Title: Proteins co-purifying with GFP-tagged PES1 from human HCT116 colon cancer cells

PES1 (pescadillo) forms the PeBoW complex with BOP1 and WDR12, which is needed to process the precursor rRNA of the large (60S) ribosomal subunit in the nucleolus. Human HCT116 colon cancer cells expressing GFP-tagged PES1 were grown in heavy SILAC medium, and control cells in light medium. Proteins from both were captured with anti-GFP beads, so proteins enriched in the heavy channel are candidate partners of PES1.

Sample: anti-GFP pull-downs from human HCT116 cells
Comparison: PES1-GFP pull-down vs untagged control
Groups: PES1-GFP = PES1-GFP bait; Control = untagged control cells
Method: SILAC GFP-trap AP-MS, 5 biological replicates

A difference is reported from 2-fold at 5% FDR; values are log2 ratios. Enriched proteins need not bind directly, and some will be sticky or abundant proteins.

Of 982 proteins tested, 53 were enriched.

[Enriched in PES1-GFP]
PES1 (Pescadillo homolog) [O00541]: +4.1; WDR12 (Ribosome biogenesis protein WDR12) [Q9GZL7]: +3.8; BOP1 (Ribosome biogenesis protein BOP1) [Q14137]: +3.6; HEATR1 (HEAT repeat-containing protein 1) [Q9H583]: +2.9; UTP6 (U3 small nucleolar RNA-associated protein 6 homolog) [Q9NYH9]: +2.8; CBX1 (Chromobox protein homolog 1) [P83916]: +2.8; PUM3 (Pumilio homolog 3) [Q15397]: +2.8; SNU13 (NHP2-like protein 1) [P55769]: +2.8; UTP3 (Something about silencing protein 10) [Q9NQZ2]: +2.7; PARN (Poly(A)-specific ribonuclease PARN) [O95453]: +2.7; H2AC21 (Histone H2A type 2-B) [Q8IUE6]: +2.7; BYSL (Bystin) [Q13895]: +2.6; RCL1 (RNA 3'-terminal phosphate cyclase-like protein) [Q9Y2P8]: +2.6; MACROH2A2 (Core histone macro-H2A.2) [Q9P0M6]: +2.5; H2AX (Histone H2AX) [P16104]: +2.4; DDX27 (Probable ATP-dependent RNA helicase DDX27) [Q96GQ7]: +2.3; IMP3 (U3 small nucleolar ribonucleoprotein protein IMP3) [Q9NV31]: +2.3; SSRP1 (FACT complex subunit SSRP1) [Q08945]: +2.3; UTP14A (U3 small nucleolar RNA-associated protein 14 homolog A) [Q9BVJ6]: +2.2; PSIP1 (PC4 and SFRS1-interacting protein) [O75475]: +2.2; TOP2A (DNA topoisomerase 2-alpha) [P11388]: +2.2; UTP11 (Probable U3 small nucleolar RNA-associated protein 11) [Q9Y3A2]: +2.2; MPHOSPH10 (U3 small nucleolar ribonucleoprotein protein MPP10) [O00566]: +2.2.
SF3A3 (Splicing factor 3A subunit 3) [Q12874]: +2.1; DNTTIP2 (Deoxynucleotidyltransferase terminal-interacting protein 2) [Q5QJE6]: +2.0; DCAF13 (DDB1- and CUL4-associated factor 13) [Q9NV06]: +2.0; IMP4 (U3 small nucleolar ribonucleoprotein protein IMP4) [Q96G21]: +2.0; WDR46 (WD repeat-containing protein 46) [O15213]: +1.9; SF3A1 (Splicing factor 3A subunit 1) [Q15459]: +1.9; AATF (Protein AATF) [Q9NY61]: +1.9; NGDN (Neuroguidin) [Q8NEJ9]: +1.9; RPL7L1 (Ribosomal protein uL30-like) [Q6DKI1]: +1.8; NOL10 (Nucleolar protein 10) [Q9BSC4]: +1.8; BMS1 (Ribosome biogenesis protein BMS1 homolog) [Q14692]: +1.8; SIAH1 (E3 ubiquitin-protein ligase SIAH1) [Q8IUQ4]: +1.8; MDC1 (Mediator of DNA damage checkpoint protein 1) [Q14676]: +1.7; MAGOH/MAGOHB (Protein mago nashi homolog) [P61326]: +1.7; RPS12 (Small ribosomal subunit protein eS12) [P25398]: +1.7; WDR36 (WD repeat-containing protein 36) [Q8NI36]: +1.7; NOLC1 (Nucleolar and coiled-body phosphoprotein 1) [Q14978]: +1.7; SMARCA5 (SWI/SNF-related matrix-associated actin-dependent regulator of chromatin subfamily A member 5) [O60264]: +1.7; PWP2 (Periodic tryptophan protein 2 homolog) [Q15269]: +1.6; NOC4L (Nucleolar complex protein 4 homolog) [Q9BVI4]: +1.5; TBL3 (Transducin beta-like protein 3) [Q12788]: +1.5; WDR43 (WD repeat-containing protein 43) [Q15061]: +1.4; NOC2L (Nucleolar complex protein 2 homolog) [Q9Y3T9]: +1.4.
NOL11 (Nucleolar protein 11) [Q9H8H0]: +1.4; EIF6 (Eukaryotic translation initiation factor 6) [P56537]: +1.3; UTP4 (U3 small nucleolar RNA-associated protein 4 homolog) [Q969X6]: +1.3; NOL7 (U3 small nucleolar RNA-associated protein NOL7) [Q9UMY1]: +1.3; PNO1 (RNA-binding protein PNO1) [Q9NRX1]: +1.3; SF3B1 (Splicing factor 3B subunit 1) [O75533]: +1.3; ANXA1 (Annexin A1) [P04083]: +1.2.

WDR12 and BOP1, the other two PeBoW subunits, are among the most strongly enriched proteins alongside PES1. Many components of the early small-subunit processome (UTP3, UTP6, UTP11, UTP14A, IMP3, MPHOSPH10, HEATR1, WDR43) also co-purify, consistent with PES1 joining early nucleolar pre-rRNA particles. Chromatin proteins such as histone H2A variants, CBX1 and TOP2A are enriched as well and may reflect co-purifying nucleolar chromatin.